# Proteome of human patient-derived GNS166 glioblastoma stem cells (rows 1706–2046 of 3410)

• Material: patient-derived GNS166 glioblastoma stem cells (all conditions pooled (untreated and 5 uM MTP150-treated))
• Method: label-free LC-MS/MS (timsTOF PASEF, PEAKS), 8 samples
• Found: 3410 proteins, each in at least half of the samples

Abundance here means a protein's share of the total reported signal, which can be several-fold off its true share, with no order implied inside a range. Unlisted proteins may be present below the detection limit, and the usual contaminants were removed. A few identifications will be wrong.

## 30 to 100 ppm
AAMP [Q13685]; AASDHPPT [Q9NRN7]; AATF [Q9NY61]; ABCF2 [Q9UG63]; ABHD14B [Q96IU4]; ACBD3 [Q9H3P7]; ACOT13 [Q9NPJ3]; ACP1 [P24666]; ACSS2 [Q9NR19].
ADPRS [Q9NX46]; AIFM2 [Q9BRQ8]; AK6 [Q9Y3D8]; AKAP13 [Q12802]; ALAD [P13716]; ALDH1B1 [P30837]; ALDH3A2 [P51648]; ANXA4 [P09525]; AP1B1 [Q10567].
AP1S2 [P56377]; APIP [Q96GX9]; APOO [Q9BUR5]; APPL1 [Q9UKG1]; ARF5 [P84085]; ARFGAP1 [Q8N6T3]; ARHGAP29 [Q52LW3]; ATP5MJ [P56378]; ATP6AP1 [Q15904].
ATP6V0A1 [Q93050]; ATXN2 [Q99700]; BAG2 [O95816]; BIN1 [O00499]; BRI3BP [Q8WY22]; BROX [Q5VW32]; BTF3L4 [Q96K17]; C11orf54 [Q9H0W9]; CASP6 [P55212].
CDC23 [Q9UJX2]; CDC73 [Q6P1J9]; CDH2 [P19022]; CDIPT [O14735]; CDK6 [Q00534]; CDS2 [O95674]; CHCHD2 [Q9Y6H1]; CHMP2B [Q9UQN3]; CHMP7 [Q8WUX9].
CISD1 [Q9NZ45]; CLINT1 [Q14677]; CLNS1A [P54105]; CLPB [Q9H078]; CLPTM1L [Q96KA5]; CLU [P10909]; CMAS [Q8NFW8]; CMTR1 [Q8N1G2]; CNBP [P62633].
CNOT7 [Q9UIV1]; COA3 [Q9Y2R0]; COASY [Q13057]; COL6A1 [P12109]; COPS8 [Q99627]; COX6A1 [P12074]; CPSF1 [Q10570]; CPSF7 [Q8N684]; CPT2 [P23786].
CRMP1 [Q14194]; CRYZ [Q08257]; CSK [P41240]; CSTF3 [Q12996]; CTNNBL1 [Q8WYA6]; CUL1 [Q13616]; CUL2 [Q13617]; DCPS [Q96C86]; DCUN1D1 [Q96GG9].
DDAH2 [O95865]; DDX50 [Q9BQ39]; DHX36 [Q9H2U1]; DNAJC11 [Q9NVH1]; DNAJC13 [O75165]; DNAJC3 [Q13217]; DNMBP [Q6XZF7]; DRAP1 [Q14919]; DUSP3 [P51452].
DYNC1LI2 [O43237]; EED [O75530]; EIF2B3 [Q9NR50]; EIF2B5 [Q13144]; ELAC2 [Q9BQ52]; ELMOD2 [Q8IZ81]; EMC2 [Q15006]; EMC3 [Q9P0I2]; ERBIN [Q96RT1].
ERI3 [O43414]; ESYT2 [A0FGR8]; EXOC7 [Q9UPT5]; EXOSC2 [Q13868]; EXOSC4 [Q9NPD3]; FAM3C [Q92520]; FASTKD5 [Q7L8L6]; FAU [P62861]; FKBP15 [Q5T1M5].
FKBP9 [O95302]; FMR1 [Q06787]; FOXK1 [P85037]; FRYL [O94915]; FUCA1 [P04066]; FXR2 [P51116]; GBP1 [P32455]; GCDH [Q92947]; GCSH [P23434].
GDAP1 [Q8TB36]; GET4 [Q7L5D6]; GGCX [P38435]; GID8 [Q9NWU2]; GLUL [P15104]; GNA11 [P29992]; GNB4 [Q9HAV0]; GPD1L [Q8N335]; GSK3B [P49841].
GSTM4 [Q03013]; HACD2 [Q6Y1H2]; HERC4 [Q5GLZ8]; HEXA [P06865]; HEXIM1 [O94992]; HIBCH [Q6NVY1]; HIGD1A [Q9Y241]; HMGCL [P35914]; HSPBP1 [Q9NZL4].
ILVBL [A1L0T0]; IPO4 [Q8TEX9]; IPO8 [O15397]; ISG15 [P05161]; ISOC2 [Q96AB3]; ITGA7 [Q13683]; JAGN1 [Q8N5M9]; JMJD6 [Q6NYC1]; KPNA1 [P52294].
KPNA3 [O00505]; KRR1 [Q13601]; LACTB [P83111]; LAMP1 [P11279]; LANCL1 [O43813]; LAS1L [Q9Y4W2]; LGALS3BP [Q08380]; LIN7C [Q9NUP9]; LIPA [P38571].
LSM8 [O95777]; LYPLA1 [O75608]; LZIC [Q8WZA0]; MAGED2 [Q9UNF1]; MAN1B1 [Q9UKM7]; MAPK14 [Q16539]; MAPRE2 [Q15555]; MBNL1 [Q9NR56]; MCMBP [Q9BTE3].
MDN1 [Q9NU22]; MESD [Q14696]; MFN1 [Q8IWA4]; MGMT [P16455]; MGST3 [O14880]; MICA [Q29983]; MID1 [O15344]; MMGT1 [Q8N4V1]; MMS19 [Q96T76].
MPC2 [O95563]; MPDU1 [O75352]; MRPL15 [Q9P015]; MRPL23 [Q16540]; MRPL24 [Q96A35]; MRPL38 [Q96DV4]; MRPL4 [Q9BYD3]; MRPL41 [Q8IXM3]; MRPL9 [Q9BYD2].
MRPS18B [Q9Y676]; MSI2 [Q96DH6]; MT-ATP6 [P00846]; MTCL1 [Q9Y4B5]; MTX1 [Q13505]; MTX2 [O75431]; MVP [Q14764]; NAGK [Q9UJ70]; NDRG3 [Q9UGV2].
NDUFA8 [P51970]; NDUFB10 [O96000]; NHLRC2 [Q8NBF2]; NIF3L1 [Q9GZT8]; NIP7 [Q9Y221]; NLN [Q9BYT8]; NNMT [P40261]; NPC1 [O15118]; NRP2 [O60462].
NUCKS1 [Q9H1E3]; NUDCD1 [Q96RS6]; NUDCD3 [Q8IVD9]; NUP133 [Q8WUM0]; NUP188 [Q5SRE5]; NUP214 [P35658]; NUP54 [Q7Z3B4]; NUP58 [Q9BVL2]; NUP62 [P37198].
OGFR [Q9NZT2]; OSGEP [Q9NPF4]; OSTF1 [Q92882]; P4HA2 [O15460]; PACSIN3 [Q9UKS6]; PCNP [Q8WW12]; PDCD5 [O14737]; PDCD6 [O75340]; PDPK1 [O15530].
PDXK [O00764]; PEF1 [Q9UBV8]; PGM2 [Q96G03]; PHPT1 [Q9NRX4]; PI4K2A [Q9BTU6]; PIGT [Q969N2]; PIN1 [Q13526]; PIN4 [Q9Y237]; PIP4K2C [Q8TBX8].
PIPOX [Q9P0Z9]; PITPNA [Q00169]; PLCD1 [P51178]; PLRG1 [O43660]; PLXNB2 [O15031]; PNPO [Q9NVS9]; PNPT1 [Q8TCS8]; POLA1 [P09884]; POLD1 [P28340].
POLR2H [P52434]; PPP1CA [P62136]; PPP1R2 [P41236]; PPP6R3 [Q5H9R7]; PRCP [P42785]; PREPL [Q4J6C6]; PRKACB [P22694]; PRKRA [O75569]; PRP4K [Q13523].
PRPF3 [O43395]; PRPF31 [Q8WWY3]; PSMB8 [P28062]; PSMF1 [Q92530]; PSMG1 [O95456]; PSPH [P78330]; PTRH2 [Q9Y3E5]; PXN [P49023]; PYCR1 [P32322].
RAB13 [P51153]; RAB32 [Q13637]; RAB3GAP1 [Q15042]; RAB4A [P20338]; RAB5B [P61020]; RAB6A [P20340]; RAB8A [P61006]; RAB8B [Q92930]; RAB9A [P51151].
RABGAP1 [Q9Y3P9]; RAD50 [Q92878]; RAP1A [P62834]; RCOR1 [Q9UKL0]; RCOR3 [Q9P2K3]; RFC3 [P40938]; RNF114 [Q9Y508]; RNF20 [Q5VTR2]; RPL7L1 [Q6DKI1].
RPP30 [P78346]; RPS28 [P62857]; RRAGA [Q7L523]; RRAGC [Q9HB90]; RRAS [P10301]; RRM2 [P31350]; RRP8 [O43159]; S100A13 [Q99584]; SAFB2 [Q14151].
SAR1B [Q9Y6B6]; SCD5 [Q86SK9]; SCP2 [P22307]; SCRIB [Q14160]; SDF2 [Q99470]; SDHC [Q99643]; SEC24A [O95486]; SEC24C [P53992]; SEC24D [O94855].
SERPINB8 [P50452]; SF3B4 [Q15427]; SF3B6 [Q9Y3B4]; SH3BGRL3 [Q9H299]; SH3GLB2 [Q9NR46]; SLC12A4 [Q9UP95]; SLC30A7 [Q8NEW0]; SLC7A5 [Q01650]; SLK [Q9H2G2].
SLTM [Q9NWH9]; SMAD4 [Q13485]; SMARCA1 [P28370]; SNAP29 [O95721]; SNRPA [P09012]; SNRPC [P09234]; SORD [Q00796]; SOX3 [P41225]; SRP9 [P49458].
STRBP [Q96SI9]; STX12 [Q86Y82]; STX7 [O15400]; STXBP1 [P61764]; SUMO1 [P63165]; SUPT5H [O00267]; SUZ12 [Q15022]; TBC1D15 [Q8TC07]; TBL2 [Q9Y4P3].
THEM6 [Q8WUY1]; TIAL1 [Q01085]; TJP2 [Q9UDY2]; TMED2 [Q15363]; TMEM165 [Q9HC07]; TMEM70 [Q9BUB7]; TOR1AIP1 [Q5JTV8]; TPD52 [P55327]; TRA2A [Q13595].
TRAM1 [Q15629]; TRIP6 [Q15654]; TTLL12 [Q14166]; UBE2L3 [P68036]; UBE2M [P61081]; UBE2V2 [Q15819]; UBXN1 [Q04323]; UBXN4 [Q92575]; UNC45A [Q9H3U1].
UQCR10 [Q9UDW1]; UQCRH [P07919]; UROD [P06132]; USP15 [Q9Y4E8]; USP39 [Q53GS9]; UTP4 [Q969X6]; VAMP7 [P51809]; VPS16 [Q9H269]; VRK1 [Q99986].
WDR26 [Q9H7D7]; WDR36 [Q8NI36]; WDR44 [Q5JSH3]; YBX3 [P16989]; YTHDF1 [Q9BYJ9]; ZC3H15 [Q8WU90]; ZNF207 [O43670]; ZW10 [O43264].